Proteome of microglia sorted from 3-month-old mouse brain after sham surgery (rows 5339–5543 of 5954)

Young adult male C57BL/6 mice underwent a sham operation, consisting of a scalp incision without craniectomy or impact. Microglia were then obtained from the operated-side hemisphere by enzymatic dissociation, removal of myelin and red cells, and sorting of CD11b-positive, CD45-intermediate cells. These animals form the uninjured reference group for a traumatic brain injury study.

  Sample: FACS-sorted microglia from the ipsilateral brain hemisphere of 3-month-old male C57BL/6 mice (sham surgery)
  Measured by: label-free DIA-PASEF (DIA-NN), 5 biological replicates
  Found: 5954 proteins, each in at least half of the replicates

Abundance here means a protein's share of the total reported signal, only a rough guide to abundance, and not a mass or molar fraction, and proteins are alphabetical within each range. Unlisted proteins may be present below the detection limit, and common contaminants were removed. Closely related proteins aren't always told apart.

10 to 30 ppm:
  Aarsd1
  Adam22
  Ahcyl2
  Ankrd54
  Ankzf1
  Aptx
  Arl15
  Atp8b4
  Baiap2
  Brms1
  Cadm3
  Cadm4
  Calcoco1
  Cap2
  Cdc34
  Cdh13
  Cfap36
  Cfap74
  Clcn4
  Cntnap1
  Coil
  Copz2
  Coq7
  Creld1
  Csnk1g2/Csnk1g3
  Cyth1
  D2hgdh
  Daam1
  Dcun1d2
  Ddhd2
  Ddias
  Dhcr7
  Dhx36
  Dhx37
  Dmxl1
  Dnajc28
  Dph5
  E2f3
  Elf4
  Enpp6
  Epc1
  Epc2
  Gba2
  Gemin5
  Ggcx
  Gna12
  Gse1
  Gstt3
  Gtf2h1
  Gtpbp2
  Heca
  Hivep3
  Htt
  Hycc1
  Iap
  Irak1
  Irgq
  Itpr1
  Lifr
  Lin9
  Map4k5
  Mapkapk3
  Marchf5
  Mblac1
  Med14
  Med27
  Med31
  Mfn2
  Milr1
  Mmaa
  Mrpl21
  Mrpl4
  Mrps34
  Mtmr2
  Nfx1
  Nktr
  Noc3l
  Nsdhl
  Nuak1
  Osbpl1a
  Pdzd11
  Pgs1
  Phactr2
  Pibf1
  Pik3r6
  Polr1g
  Polr3c
  Prrt2
  Ptpn2
  Pus7l
  Qtrt1
  Rb1
  Retreg2
  Retreg3
  Rfc1
  Rpp38
  Rrad
  Serpinf1
  Setdb1
  Slc30a5
  Slc43a2
  Slc4a7
  Slc6a1
  Smc5
  Smyd5
  Spout1
  Tdp2
  Tmem135
  Trio
  Tsc2
  Ttc13
  Ttc28
  Tusc3
  Unc13d
  Uri1
  Zbtb14
  Zfp185
  Zfyve21
  Zfyve26
  Znf280c

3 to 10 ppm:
  Ablim1
  Anapc10
  Bcas1
  Blzf1
  Brix1
  Bsn
  C5ar1
  Camkv
  Ccdc137
  Cd200
  Cep41
  Chm
  Cnot11
  Cox15
  Crbn
  Dars2
  Dennd6a
  Dlg3
  Ei24
  Fam210a
  Fbrs
  Gdap2
  Ghdc
  Gpx3
  Hax1
  Igf2r
  Itga7
  Itgb1bp1
  Itgb8
  Krr1
  Lancl2
  Lmbrd1
  Lyst
  Maml2
  Mapk8ip3
  Me3
  Mif4gd
  Mprip
  Mrtfb
  Naalad2
  Nebl
  Nefh
  Nfkbia
  Nkiras2
  Nkrf
  Nptx1
  Nr2c2ap
  Pak1ip1
  Pkn2
  Polr3g
  Ppip5k2
  Ppp1r14b
  Prmt6
  Q8C708 (Transmembrane protein C16orf54 homolog)
  Rars2
  Rnaseh2c
  Rnf7
  Rogdi
  Rpp40
  Rps6kb1
  Rybp
  Shc1
  Sipa1l1
  Slitrk5
  Smad1
  Snx24
  Snx8
  Ssh3
  Synpr
  Taok1
  Tbc1d2b
  Tcn2
  Tfdp2
  Traf5
  Trip4
  Trnau1ap
  Ttc7a
  Uap1
  Utp20
  Vav2
  Xxylt1
  Znf106
  Znf24
  Znf511
  Znf598